Title: Cav2 (Caveolin-2) in Mus musculus

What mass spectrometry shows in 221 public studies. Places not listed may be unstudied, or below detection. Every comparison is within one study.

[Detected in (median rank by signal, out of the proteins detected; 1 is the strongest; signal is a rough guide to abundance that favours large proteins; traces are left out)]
• gonadal white adipose tissue	rank 27 of 1000 (1 study)
• superior mesenteric artery	rank 57 of 2400 (1 study)
• gonadal white adipocytes	rank 210 of 7600 (1 study)
• heart endothelial cells	rank 79 of 820 (1 study)
• skeletal muscle endothelial cells	rank 84 of 810 (1 study)
• gonadal adipose tissue	rank 260 of 6400 (1 study)
• lung endothelial cells	rank 110 of 900 (1 study)
• subcutaneous white adipose tissue	rank 340 of 6100 (3 studies, 310 to 450)
• epididymal white adipose tissue	rank 330 of 5500 (4 studies, 94 to 730)
• thoracic aorta	rank 420 of 7900 (1 study)
• nucleus pulposus	rank 380 of 4300 (1 study)
• pancreatic cancer cells	rank 580 of 7100 (1 study)
• cerebral microvessels	rank 380 of 2300 (1 study)
• adipose tissue	rank 700 of 6500 (1 study)
• lung	rank 650 of 5400 (20 studies, middle half 380 to 1000)
• aortic root	rank 440 of 2400 (1 study)
• subcutaneous adipose tissue	rank 730 of 6200 (2 studies, 490 to 970)
• small mesenteric artery	rank 330 of 1100 (1 study)
• middle cerebral artery	rank 330 of 1100 (1 study)
• visceral adipose tissue	rank 880 of 6300 (2 studies, 590 to 1200)
• glomerular endothelial cells	rank 700 of 4000 (1 study)
• aorta	rank 620 of 2800 (6 studies, 430 to 800)
• liver-recruited macrophages	rank 870 of 4600 (1 study)
• brown adipose tissue	rank 910 of 4300 (11 studies, middle half 650 to 1000)
• bEnd.3 cells	rank 1000 of 5300 (2 studies, 980 to 1100)
• tendon	rank 890 of 3600 (1 study)
• sciatic nerve	rank 1200 of 5500 (6 studies, 810 to 1800)
• left ventricle	rank 1200 of 4800 (3 studies, 1000 to 1500)
• 3T3-L1 adipocytes	rank 960 of 3000 (1 study)
• quadriceps muscle	rank 1200 of 4000 (1 study)
• right ventricle	rank 1400 of 4900 (3 studies, 890 to 3200)
• dorsal root ganglion	rank 1900 of 8800 (2 studies, 1800 to 2100)
• intestine	rank 1800 of 7800 (2 studies, 1700 to 2000)
• skin	rank 1500 of 5100 (2 studies, 1200 to 1700)
• cardiomyocytes	rank 1600 of 5800 (2 studies, 1600 to 1700)
• tibialis anterior muscle	rank 1100 of 2500 (2 studies, 910 to 1300)
• peripheral nerve	rank 1200 of 2900 (1 study)
• right atrium	rank 1700 of 5500 (2 studies, 1000 to 2400)
• brain endothelial cells	rank 1300 of 3100 (7 studies, 230 to 2000)
• heart left ventricle	rank 1000 of 1900 (4 studies, 760 to 3200)
• paw skin	rank 2000 of 6900 (2 studies, 1400 to 2500)
• renal proximal tubule cells	rank 1100 of 2000 (1 study)
• stomach	rank 2100 of 7700 (3 studies, 1500 to 2200)
• triceps brachii muscle	rank 1100 of 2000 (1 study)
• heart infarct border zone	rank 1300 of 2900 (1 study)
• embryonic fibroblasts	rank 2000 of 6400 (15 studies, middle half 1600 to 3000)
• muscle-tendon junction	rank 1500 of 3400 (1 study)
• left atrium	rank 1900 of 5300 (2 studies, 950 to 2800)
• gastrocnemius muscle	rank 1500 of 3100 (2 studies, 1400 to 1500)
• TtT/GF cells	rank 1200 of 2000 (1 study)
• skeletal muscle	rank 1700 of 3800 (9 studies, middle half 1400 to 1700)
• glomerulus	rank 1700 of 4100 (2 studies, 1300 to 2100)
• AML12 cells	rank 1700 of 4100 (3 studies, 1200 to 2400)
• heart	rank 1800 of 4400 (21 studies, middle half 1100 to 2000)
• soleus muscle	rank 1900 of 4500 (6 studies, 920 to 3000)
• calvarial osteoblasts	rank 2000 of 4800 (1 study)
• NIH-3T3 cells	rank 2100 of 5300 (6 studies, 1200 to 4300)
• glomeruli	rank 2900 of 9700 (1 study)
• distal colon	rank 2300 of 6000 (1 study)
• circle of Willis	rank 1900 of 4000 (1 study)
• proximal colon	rank 2400 of 5900 (1 study)
• small cell lung cancer cells	rank 2400 of 5700 (1 study)
• large intestine	rank 2800 of 7300 (1 study)
• ileum	rank 2600 of 6100 (1 study)
• rectus femoris muscle	rank 1800 of 2700 (1 study)
• CLU177 cells	rank 2200 of 4100 (1 study)
• prostate	rank 1900 of 3100 (2 studies, 1700 to 2100)
• diaphragm	rank 2800 of 6100 (1 study)
• lung tumor	rank 2800 of 5500 (1 study)
• forebrain	rank 3300 of 7600 (1 study)
• back skin	rank 2300 of 3600 (1 study)
• colon epithelial cells	rank 2700 of 4700 (1 study)
• pericytes	rank 2800 of 5000 (1 study)
• peritoneal macrophages	rank 3400 of 6800 (1 study)
• alveolar macrophages	rank 2600 of 4000 (1 study)
• spleen	rank 3800 of 8200 (4 studies, 2800 to 5200)
• liver sinusoidal endothelial cells	rank 3500 of 6500 (1 study)
• lung adenocarcinoma cells	rank 3200 of 5500 (1 study)
• pancreas	rank 3900 of 7400 (2 studies, 3800 to 3900)
• jejunum	rank 3900 of 7600 (2 studies, 1500 to 6300)
• kidney	rank 3800 of 7000 (8 studies, middle half 3400 to 4800)
• cortical GFP-negative cells	rank 3200 of 4700 (1 study)
• C2C12 cells	rank 4100 of 7200 (1 study)
• colon	rank 4400 of 8200 (4 studies, 2700 to 6000)
• cerebral cortex	rank 4100 of 7100 (2 studies, 3400 to 4900)
• fibroblasts	rank 4300 of 7900 (1 study)
• hepatoma cells	rank 4600 of 8600 (1 study)
• tenocytes	rank 3900 of 6200 (1 study)
• small intestine	rank 4100 of 6900 (1 study)
• cultured microglia	rank 4200 of 7000 (1 study)
• kidney tubules	rank 3900 of 6100 (2 studies, 3800 to 4000)
• ovary	rank 4600 of 6900 (2 studies, 3700 to 5400)
• ML-1 cells	rank 4600 of 7000 (1 study)
• brain	rank 4600 of 6700 (5 studies, 2800 to 7000)
• podocytes	rank 4900 of 7400 (1 study)
• retina	rank 5000 of 7700 (1 study)
• kidney glomerulus	rank 5400 of 8800 (1 study)
• CD8+ T cells	rank 5400 of 7700 (1 study)
• liver	rank 5800 of 8600 (5 studies, 2800 to 7300)
• thalamus	rank 6000 of 8800 (1 study)

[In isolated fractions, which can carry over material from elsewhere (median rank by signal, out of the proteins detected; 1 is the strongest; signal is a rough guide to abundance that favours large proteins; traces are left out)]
• adipocytes, extracellular vesicles	rank 18 of 1800 (1 study)
• brain microvessels, microvascular fragments	rank 140 of 9100 (1 study)
• lung, nuclear extract	rank 140 of 7400 (1 study)
• gonadal white adipocytes, culture medium	rank 310 of 6900 (1 study)
• tail tendon, high salt/SDS extract	rank 240 of 1100 (1 study)
• lung, insoluble fraction	rank 320 of 2000 (1 study)
• E0771 LM2 cells, plasma membrane	rank 440 of 3300 (1 study)
• tail tendon, soluble fraction	rank 460 of 2600 (1 study)
• brown adipocytes, mitochondria	rank 640 of 3200 (1 study)
• lung, extracellular vesicles	rank 620 of 2600 (1 study)
• small intestinal epithelial cells, membranes	rank 1300 of 6400 (1 study)
• heart, membranes	rank 1400 of 4900 (1 study)
• kidney, nuclear extract	rank 2000 of 7200 (1 study)
• bone marrow, membranes	rank 2300 of 8900 (1 study)

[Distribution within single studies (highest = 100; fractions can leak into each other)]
• lung 100
• tendon 100, skeletal muscle 43, muscle-tendon junction 43
• gonadal adipose tissue 100, lung 85, subcutaneous white adipose tissue 81, heart 10, down to kidney 1
• sciatic nerve 100, dorsal root ganglion 35, paw skin 23, dorsal spinal cord 6
• fractions of 4T1 cells: motile vesicles 100, 2800 g pellet 45, blebbisomes 32, large extracellular vesicles 18, down to small extracellular vesicles 13

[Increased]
• membrane fraction of bone marrow cells from INR leukemic mice cultured ex vivo | methyl beta-cyclodextrin (24 h) vs vehicle | 2x (n=3)
• cytoplasmic fraction of bone marrow cells from INR leukemic mice co-cultured with bone marrow endothelial cells | Compound 27 Elovl1 inhibitor (5 days) vs vehicle | 2.1x (n=3)
• membrane fraction of bone marrow cells from INR leukemic mice co-cultured with bone marrow endothelial cells | Compound 27 Elovl1 inhibitor (7 days) vs vehicle | 1.6x (n=3)
• brain of C57BL/6J mice | 4 weeks vs 1 week of age | 1.6x (n=9)
• mouse embryonic fibroblasts and early iPSC colonies during reprogramming with Yamanaka factors | CYLD-deficient vs wild-type, day 3 of reprogramming | 2.4x (n=3)
• mouse EPP2 pancreatic cancer cells with doxycycline-induced Cas9 | Elp3 knockout vs control, both with 50 nM rapamycin | 1.6x (n=5)
• gastrocnemius muscle of adult male mice | muscle-specific Taz knockout vs wild type, both on high-fat diet with fish oil | 1.8x (n=4)
• inguinal white adipose tissue of adult male C57BL/6J mice | high-fat diet-induced obesity vs chow-fed control | 2.7x (n=5)
• kidney of C57BL/6J mice | 4 weeks vs 1 week of age | 1.6x (n=10)
• allograft tumors of mouse melanoma cells grown in C57BL/6 mice | Ndufs4 knockout vs non-targeting control | 1.4x (n=4)
• pancreatic islets of female mice | beta-cell Vps41 knockout vs floxed control | 2.3x (n=3)
• quadriceps muscle of young mice | voluntary wheel running vs sedentary, female mice at ZT16 | 1.5x (n=3)

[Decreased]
• 3T3-L1 adipocytes differentiated in culture | Lactobacillus reuteri lysate vs untreated, day 8 of differentiation | 1.7x (n=4)
• secreted proteins in concentrated culture supernatant of mouse 9091 pancreatic cancer cells | trametinib plus nintedanib (3 days) vs untreated | 2.4x (n=3)
• secreted proteins in concentrated culture supernatant of mouse 9091 pancreatic cancer cells | trametinib plus nintedanib (7 days) vs untreated | 2.6x (n=3)
• aorta arch of adult male Ldlr-/- mice | high-fat diet vs normal chow diet | 2x (n=5)
• aorta of Ldlr-deficient mice | high-fat diet vs regular chow diet, 3 months | 1.7x (n=4)
• aorta of Ldlr-deficient mice | high-fat diet vs regular chow diet, 6 months | 2.2x (n=4)
• mitochondria isolated from immortalized mouse brown adipocytes differentiated in culture | Mtch2 siRNA knockdown vs control siRNA | 1.5x (n=4)
• C2C12 mouse myoblast cells | Zbed6 knockout vs wild type | 1.6x
• decellularized extracellular matrix of colon from mice | DSS colitis day 10 vs healthy | 1.9x (n=5)
• mouse embryonic fibroblasts and early iPSC colonies during reprogramming with Yamanaka factors | day 3 vs day 0 of reprogramming, wild-type | 3.8x (n=3)
• mouse embryonic fibroblasts and early iPSC colonies during reprogramming with Yamanaka factors | day 3 vs day 0 of reprogramming, CYLD-deficient | 1.9x (n=3)
• TRF2ts Trf2-/-;p53-/- mouse embryonic fibroblasts | Ube2d3 knockdown vs control shRNA, both after 3 h telomere uncapping at 37 °C | 1.8x (n=3)
• epididymal visceral white adipose tissue of mice | 8 weeks high-fat diet vs 8 weeks regular chow | 4.7x (n=5)
• epididymal visceral white adipose tissue of mice | 4 weeks high-fat diet then 4 weeks chow vs 8 weeks regular chow | 3.8x (n=5)
• medium conditioned for 24 h by gonadal white adipose tissue adipocytes from high-fat-diet-fed mice | medium from Atg7 knockout adipocytes vs medium from wild type adipocytes, both on high-fat diet | 5.4x (n=4)
• liver of mice | high-fat diet vs normal chow diet | 1.7x (n=8)
• lung tissue of mice | bleomycin-induced fibrosis at day 28 vs healthy day 0 | 1.8x (n=4)
• lung of adult C57BL/6J mice | bleomycin (21 days) vs PBS, in wild type | 1.3x (n=3)
• mouse macrophages in culture | Neisseria OMVs (50 µg/mL, 24 h) vs PBS | 1.7x (n=3)
• macrophages differentiated in culture from mouse Hoxb8 progenitors with M-CSF | LPS (100 ng/ml, 24 h) vs untrained | 1.6x (n=4)
• macrophages differentiated in culture from mouse Hoxb8 progenitors with M-CSF | poly(I:C) (10 µg/ml, 24 h) vs untrained | 2.4x (n=4)
• mouse NIH-3T3 fibroblasts | valinomycin vs vehicle | 1.7x (n=3)
• primary hepatocytes isolated from liver of adult male C57BL/6NTac mice and 2D-cultured vs liver of adult male C57BL/6NTac mice | 24 h 2D culture of primary hepatocytes vs whole liver | quantified only in Liver (n=8)
• right ventricle of mice | Pkp2 conditional knockout vs control | 1.5x (n=5)
• sciatic nerve of 4-week-old male mice | spared nerve injury vs sham surgery, 14 days after | 1.5x (n=6)
• superior mesenteric artery of 14-week-old mice | smooth muscle-specific LRP1 knockout vs wild type | 6.3x (n=4)

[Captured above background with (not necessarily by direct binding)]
• anti-Caveolin1 pull-downs from mouse cardiomyocyte cell culture vs anti-IgG pull-downs from mouse cardiomyocyte cell culture | Caveolin1 pull-down vs IgG control | 4.8x (n=6)
• streptavidin pull-downs from mouse cells expressing ectromelia virus C15 protein constructs | C15-TurboID proximity labeling vs 802-TurboID control | 2x (n=5)
• chromatin immunoprecipitates from formaldehyde-crosslinked lung of C57BL/6N mice | CLOCK pull-down vs IgG control, ZT7 | 4.3x (n=3)
• probe-labelled protein pull-downs from mouse PDA530 Met pancreatic cancer cells overexpressing ZDHHC20 | ZDHHC20 Y181G vs wild-type ZDHHC20, both with C18-Bz palmitate probe | 3.7x (n=4)

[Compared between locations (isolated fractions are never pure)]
• extracellular vesicles from mouse 4T1 breast cancer cells | MoVes vs small EVs | 8.4x higher (n=3)
• extracellular vesicles from mouse 4T1 breast cancer cells | MoVes vs large EVs | 4.7x higher (n=3)
• Mus musculus | isolated brain endothelial cells vs full brain tissue | quantified only in Brain endothelial cells (n=4)
• Mus musculus | dorsal spinal cord vs dorsal root ganglia | 6x lower (n=6)
• Mus musculus nuclear extract | kidney vs liver, ZT4 | quantified only in Kidney ZT4 (n=3)
• Mus musculus nuclear extract | kidney vs liver, ZT7 | 7.5x higher (n=3)
• heart tissue of mice | left atrium vs left ventricle | 2.2x higher (n=3)
• Mus musculus | lung vs kidney | quantified only in lung (n=3)
• Mus musculus nuclear extract | lung vs liver, ZT7 | 310x higher (n=3)
• Mus musculus | mesangial cells vs endothelial cells | 6.3x lower (n=5)
• mouse neural stem cells | nucleus vs cytosol | quantified only in cytosol (n=4)
• Mus musculus | podocytes vs endothelial cells | 3.1x lower (n=5)
• soleus muscle of mice, dissected into parts | tendon vs central muscle | 2.3x higher (n=4)
• soleus muscle of mice, dissected into parts | tendon vs muscle-tendon junction | 2.1x higher (n=4)

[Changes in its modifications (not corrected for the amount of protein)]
• S153 phosphorylation (Q9WVC3): mouse 3T3-L1 adipocytes differentiated in culture | dexamethasone vs untreated, both unstimulated | 2x higher (n=4)
• S154 phosphorylation (Q9WVC3): mouse 3T3-L1 adipocytes differentiated in culture | dexamethasone vs untreated, both unstimulated | 1.8x higher (n=4)
• S160 phosphorylation (Q9WVC3): mouse 3T3-L1 adipocytes differentiated in culture | antimycin A vs untreated, both insulin-stimulated | 2.3x higher (n=4)
• S23 phosphorylation (Q9WVC3): mouse NMuMG mammary epithelial cells stably expressing the indicated construct | Fgfr2 lacking exon 18 overexpression vs GFP | 3.4x lower (n=4)
• S23 phosphorylation (Q9WVC3): mouse NMuMG mammary epithelial cells stably expressing the indicated construct | Fgfr2 lacking exon 18 vs full-length Fgfr2 | 2.5x lower (n=4)
• Y19 phosphorylation (Q9WVC3): quiescent primary lung fibroblasts from mice, grown to confluence in culture | 450 mOsm/l medium vs 350 mOsm/l control, both at 37 °C | 1.4x higher (n=2)
• Y27 phosphotyrosine (Q9WVC3): mouse NMuMG mammary epithelial cells stably expressing the indicated construct | Fgfr2 lacking exon 18 vs full-length Fgfr2 | 2.5x lower (n=3)